## Homo sapiens NCF4 – Neutrophil cytosol factor 4

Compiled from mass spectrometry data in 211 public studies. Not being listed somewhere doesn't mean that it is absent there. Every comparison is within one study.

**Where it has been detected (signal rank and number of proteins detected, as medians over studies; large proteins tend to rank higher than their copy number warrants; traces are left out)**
- blood neutrophils — #180 of 3500 (10 studies, middle half 140 to 260)
- neutrophils — #170 of 3100 (4 studies, 130 to 230)
- gingival crevicular fluid (Homo sapiens with microbial community) — #260 of 2500 (1 study)
- vertebra — #500 of 5700 (1 study)
- iPSC-derived microglia — #470 of 4800 (4 studies, 310 to 650)
- monocytes (Homo sapiens with Zika virus) — #360 of 2800 (1 study)
- microglia — #620 of 7200 (1 study)
- white blood cells — #340 of 2100 (2 studies, 290 to 400)
- low-density neutrophils — #460 of 3200 (1 study)
- intermediate monocytes — #560 of 4100 (1 study)
- macrophages — #560 of 3600 (2 studies, 440 to 670)
- vertebra bone marrow — #730 of 5400 (1 study)
- pelvis — #730 of 5400 (1 study)
- TEX cells — #820 of 6800 (1 study)
- sputum — #420 of 1800 (2 studies, 250 to 590)
- pleura — #860 of 5500 (1 study)
- uterine fluid — #580 of 2400 (1 study)
- surgical drain fluid — #510 of 1700 (1 study)
- monocytes — #690 of 2900 (4 studies, 370 to 1100)
- HMy2.C1R cells — #1200 of 7700 (1 study)
- gingival crevicular fluid — #420 of 880 (1 study)
- AML blasts — #1100 of 5800 (2 studies, 560 to 1600)
- iPSC-derived macrophages — #970 of 4500 (4 studies, 170 to 1100)
- drain fluid — #560 of 1500 (1 study)
- circulating osteoprogenitor cells — #770 of 2900 (1 study)
- pelvis bone marrow — #1100 of 5500 (1 study)
- bronchoalveolar lavage fluid — #830 of 3200 (2 studies, 820 to 840)
- leukocytes — #440 of 880 (1 study)
- leukemic stem/progenitor cells — #1400 of 7800 (1 study)
- monocyte-derived macrophages — #1000 of 3900 (10 studies, middle half 740 to 1300)
- THP-1 macrophages (Homo sapiens with Vaccinia virus) — #1400 of 7200 (1 study)
- MUTZ-3 cells — #1100 of 4200 (1 study)
- OCI-AML5 cells — #1300 of 5900 (1 study)
- skull — #1100 of 4200 (2 studies, 810 to 1400)
- thrombus — #730 of 1800 (2 studies, 370 to 1100)
- 3D bone model — #1000 of 3300 (1 study)
- mobilized peripheral blood CD34+ cells — #1600 of 8300 (1 study)
- SKM-1 cells — #1600 of 6000 (1 study)
- U1 cells (Homo sapiens with Human immunodeficiency virus 1) — #1800 of 6400 (1 study)
- OCI-AML2 cells — #1600 of 5200 (2 studies, 1300 to 2000)
- peripheral blood mononuclear cells — #1800 of 6100 (4 studies, 1400 to 1900)
- HL-60 cells — #1700 of 5500 (4 studies, 1100 to 2800)
- bone marrow — #1400 of 3800 (2 studies, 1300 to 1500)
- THP-1 cells — #1700 of 5500 (14 studies, middle half 1200 to 3100)
- SD-1 cells — #1800 of 5700 (1 study)
- lung — #2000 of 7300 (4 studies, 1400 to 2200)
- liver metastasis — #2000 of 7000 (1 study)
- CD4+ CAR-T cells — #1700 of 5100 (1 study)
- peripheral blood leukemia cells — #1800 of 5600 (3 studies, 1300 to 3000)
- bone marrow plasma cells — #1900 of 5900 (1 study)
- skin — #1300 of 2800 (3 studies, 810 to 2100)
- MV4-11 cells — #2000 of 6300 (6 studies, 510 to 2900)
- peripheral blood AML blasts — #1900 of 5500 (1 study)
- THP-1 macrophages — #1800 of 4900 (7 studies, 790 to 2200)
- AML cells — #2000 of 5800 (4 studies, 1700 to 2900)
- SET-2 cells — #2000 of 5900 (1 study)
- CD8+ CAR-T cells — #2100 of 6400 (1 study)
- bone marrow leukemic blasts — #1200 of 2200 (1 study)
- THP-1 cells (Homo sapiens with Semliki Forest virus) — #1800 of 4900 (1 study)
- RPMI-8226 cells — #2100 of 6200 (2 studies, 1300 to 2900)
- melanoma — #2100 of 6100 (2 studies, 1200 to 3000)
- mature monocyte-derived dendritic cells — #1700 of 3800 (1 study)
- OCI-AML3 cells — #1800 of 4300 (3 studies, 1300 to 1900)
- sonicate fluid — #1400 of 2700 (1 study)
- T2 cells — #1900 of 4700 (1 study)
- synovial membrane — #2300 of 7000 (1 study)
- monocyte-derived mature dendritic cells — #1700 of 3900 (1 study)
- EOL-1 cells — #2100 of 5900 (1 study)
- mature monocyte-derived dendritic cells (Homo sapiens with human herpesvirus 1) — #1700 of 3800 (1 study)
- monocyte-derived dendritic cells — #1300 of 2100 (1 study)
- monocyte-derived mature dendritic cells (Homo sapiens with Human alphaherpesvirus 2) — #1800 of 3900 (1 study)
- nasal mucosa — #1800 of 4000 (1 study)
- pancreatic tumor — #2600 of 8200 (2 studies, 2300 to 2900)
- carotid artery — #1300 of 2200 (1 study)
- NB4 cells — #2100 of 4900 (2 studies, 1000 to 3100)
- MEG-01 cells — #2500 of 7300 (2 studies, 2100 to 3000)
- carotid atherosclerotic plaque — #2000 of 4400 (1 study)
- mature monocyte-derived dendritic cells (Homo sapiens with human herpesvirus 2) — #1900 of 3800 (1 study)
- SEM cells — #2800 of 8100 (1 study)
- lung tumor — #2300 of 5700 (4 studies, 1500 to 2500)
- tonsil — #2200 of 5000 (1 study)
- colorectal tumor — #2800 of 8000 (2 studies, 1700 to 3800)
- colon — #2400 of 5800 (2 studies, 1400 to 3300)
- breast tumor — #2600 of 6700 (1 study)
- monocyte-derived mature dendritic cells (Homo sapiens with Human alphaherpesvirus 1) — #2000 of 3900 (1 study)
- U937 cells — #2400 of 5400 (6 studies, 1500 to 3700)
- Ramos cells — #2400 of 5500 (4 studies, 2000 to 4000)
- KG-1 cells — #2500 of 6000 (1 study)
- PLB-985 cells — #2500 of 5900 (1 study)
- Kasumi-1 cells — #2300 of 5000 (2 studies, 1400 to 3200)
- aortic valve — #2000 of 3800 (1 study)
- Mono-Mac-6 cells — #2500 of 6000 (1 study)
- PL-21 cells — #2600 of 5700 (1 study)
- T cells — #2200 of 4200 (2 studies, 2000 to 2400)
- rectal cancer — #2200 of 4000 (1 study)
- ML-2 cells — #2600 of 5800 (1 study)
- CD34+ hematopoietic stem/progenitor cells — #3000 of 7000 (1 study)
- MOLM-13 cells — #3100 of 7600 (2 studies, 2700 to 3500)
- UT-7 cells — #2700 of 5900 (1 study)
- MM6 cells — #2800 of 5900 (1 study)
- skull bone marrow — #2400 of 4300 (1 study)
- meninges — #2000 of 3100 (1 study)
- MM.1S cells — #3100 of 7100 (2 studies, 2400 to 3900)
- ileum — #2200 of 3500 (1 study)
- tumor-associated macrophages — #2600 of 4700 (2 studies, 700 to 4400)
- RS4;11 cells — #2900 of 5800 (1 study)
- oral squamous cell carcinoma — #2600 of 4600 (1 study)
- lymphoma cell lines — #3600 of 9100 (1 study)
- chronic lymphocytic leukemia cells — #2500 of 4000 (2 studies, 2100 to 2800)
- B cells — #2700 of 4900 (2 studies, 1400 to 4000)
- acute myeloid leukemia cells — #2600 of 4300 (1 study)
- OCI-Ly1 cells — #3600 of 7900 (1 study)
- urinary bladder — #2800 of 4600 (1 study)
- liver — #3600 of 7500 (2 studies, 2500 to 4700)
- ovarian carcinoma — #2800 of 4400 (1 study)
- pancreatic stroma — #3100 of 5300 (1 study)
- KBM-7 cells — #3900 of 7500 (1 study)
- head and neck squamous cell carcinoma tumor — #4400 of 9200 (1 study)
- HEL cells — #3400 of 5500 (1 study)
- SIG-M5 cells — #3600 of 5800 (1 study)
- transplanted colon organoids — #3200 of 4700 (1 study)
- breast — #3900 of 6600 (2 studies, 3800 to 4000)
- heart left ventricle — #4100 of 6800 (2 studies, 3600 to 4700)
- exocrine pancreas parenchyma — #3900 of 5900 (1 study)
- cultured cancer cells — #4600 of 8300 (1 study)
- metastatic pancreatic ductal adenocarcinoma tumor — #4200 of 7000 (1 study)
- tumor — #4100 of 6200 (1 study)
- NALM-6 cells — #4800 of 8100 (1 study)
- colon goblet cells — #4400 of 6800 (1 study)
- exocrine pancreas — #4500 of 6700 (1 study)
- colon organoids — #4900 of 7400 (1 study)
- ovarian tumor — #5100 of 8100 (2 studies, 4700 to 5500)

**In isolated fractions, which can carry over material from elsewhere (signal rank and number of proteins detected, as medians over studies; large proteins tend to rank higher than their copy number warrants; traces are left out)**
- neutrophils, cytosol — #130 of 1500 (1 study)
- wound fluid, peptide fraction (<30 kDa filtrate) — #200 of 840 (1 study)
- PLB-985 cells, extracellular vesicles (Homo sapiens with Aspergillus fumigatus) — #270 of 1500 (1 study)
- PLB-985 cells, extracellular vesicles — #280 of 1500 (1 study)

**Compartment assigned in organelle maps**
- cytosol — THP-1 cells

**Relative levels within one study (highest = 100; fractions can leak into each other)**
- haematopoietic and lymphoid cancer cell lines 100, prostate cancer cell lines 22, central nervous system cancer cell lines 19, soft tissue cancer cell lines 17, down to bone cancer cell lines 15
- Kupffer cells 100
- OCI-AML5 cells 100, SKM-1 cells 71, OCI-AML3 cells 62, SD-1 cells 61, down to KG-1a cells 2
- MHH-CALL-4 cells 100, Kasumi-10 cells 68, COG-LL-394h cells 65, COG-LL-355h cells 63, down to A3 cells 10
- stromal vascular fraction 100
- NOMO-1 cells 100, MOLM-16 cells 56, K562 cells 7

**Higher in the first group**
- EBV infection (4 days) vs uninfected — primary B cells isolated from human peripheral blood and cultured — 1.8× (n=3)
- EBV infection (7 days) vs uninfected — primary B cells isolated from human peripheral blood and cultured — 1.5× (n=3)
- hESC-macrophage engraftment vs no macrophages, day 3 — engineered cardiac microtissues from human embryonic stem cell-derived cardiomyocytes and fibroblasts — quantified only in Macrophage day 3 (n=7)
- inflamed Crohn's disease vs non-IBD control — colon mucosa from surgical resections of humans — 1.9× (n=8)
- toxic epidermal necrolysis vs healthy skin — pan-cytokeratin-positive keratinocytes laser-microdissected from FFPE skin biopsies of people — quantified only in TEN (n=5)
- autoimmune hepatitis vs metabolic dysfunction-associated steatotic liver disease — liver tissue of adults — 1.7× (n=15)
- dexamethasone plus spironolactone 10 µM vs solvent control — human MM1.S multiple myeloma cells — 1.5× (n=4)
- M2a (M-CSF, then IL-4 and IL-13) vs M1 (GM-CSF, then LPS and IFN-γ) — primary human monocyte-derived macrophages differentiated in vitro from blood CD14+ monocytes — 3.4× (n=4)
- M2c (M-CSF, then IL-10) vs M1 (GM-CSF, then LPS and IFN-γ) — primary human monocyte-derived macrophages differentiated in vitro from blood CD14+ monocytes — 3× (n=4)
- CTCF degradation by IAA (24 h) vs untreated — human SEM B-cell acute lymphoblastic leukemia cells carrying an auxin-inducible degron on CTCF — 1.5× (n=3)
- CTCF degradation by IAA (48 h) vs untreated — human SEM B-cell acute lymphoblastic leukemia cells carrying an auxin-inducible degron on CTCF — 1.6× (n=3)
- 2 days after wounding vs 1 day after wounding — full-thickness skin biopsies from leg wounds of healthy older adults — 2.2× (n=14)
- 7 days after wounding vs 1 day after wounding — full-thickness skin biopsies from leg wounds of healthy older adults — 1.7× (n=14)
- periprosthetic joint infection vs non-infectious arthroplasty failure — sonicate fluid from arthroplasty components removed at revision surgery from people — 17× (n=24)
- PMA-differentiated M0 macrophages vs undifferentiated THP-1 monocytes — PMA-differentiated human THP-1 macrophages vs human THP-1 cells — 2× (n=3)
- prostratin vs untreated — human U1 promonocytic cells latently infected with HIV-1 — 1.7× (n=3)
- DON vs untreated — human U1 promonocytic cells latently infected with HIV-1 — 1.4× (n=3)
- reconditioning with whole blood vs decellularized — tissue-engineered human veins — 1.7× (n=15)

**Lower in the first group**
- adrenocortical tumour vs normal adrenal tissue — adrenal gland tissue from children — 1.5× (n=32)
- 24 h after induction vs uninduced, both DMSO vehicle — chromatin fraction of human BLaER1 cells — 1.9× (n=3)
- classical Hodgkin lymphoma cells vs small lymphocytic lymphoma cells — laser-microdissected cells from FFPE lymph node tissue of a patient with composite lymphoma — 2× (n=4, technical repeats)
- M2 macrophages vs monocytes — monocyte-derived myeloid cells from healthy human blood donors vs monocytes from healthy human blood donors — 1.9× (n=3)
- 100 nM crenolanib vs DMSO control — extracellular vesicles secreted by human MOLM-14 acute myeloid leukemia cells — 1.4× (n=3)
- primary ciliary dyskinesia vs cystic fibrosis before therapy — sputum of adults and adolescents — 1.9× (n=29)
- ELX/TEZ/IVA treatment vs baseline before treatment — sputum of people with cystic fibrosis — 1.6× (n=23)

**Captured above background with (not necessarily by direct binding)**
- nanoparticle set B enrichment vs no nanoparticles — human cerebrospinal fluid peptides in the flow-through of mixed-mode anion exchange glycopeptide enrichment — 3.8× (n=2)
- BirA-KINDLIN3 vs wild type, both with biotin — streptavidin pull-downs from human NB4 promyelocytic leukemia cells differentiated with ATRA for 7 days — quantified only in BirA-KINDLIN3 + biotin (n=3)

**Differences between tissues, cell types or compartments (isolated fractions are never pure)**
- immune-enriched vs tumor-enriched cellular neighborhood — archival FFPE triple-negative breast cancer tissue, laser-microdissected cellular neighborhoods — 18× higher (n=4)
- nucleus vs cytosol, resting cells — Homo sapiens CD4+ T cells — 5.7× lower (n=3)
- membrane/organelle fraction vs cytosol, resting cells — Homo sapiens CD4+ T cells — 4× lower (n=3)
- low-density vs normal-density neutrophils, both from G-CSF-treated donors — Homo sapiens — 2.3× lower (n=6)
- low-density vs normal-density neutrophils, both after surgery — Homo sapiens — 2.1× lower (n=4)
- stroma vs tumor epithelium — Homo sapiens — 2.6× higher (n=15)
- skull vs vertebra — Homo sapiens — 1.7× lower (n=15)
- whole adipose tissue vs stromal vascular fraction — Homo sapiens — quantified only in Stromal vascular fraction (n=7)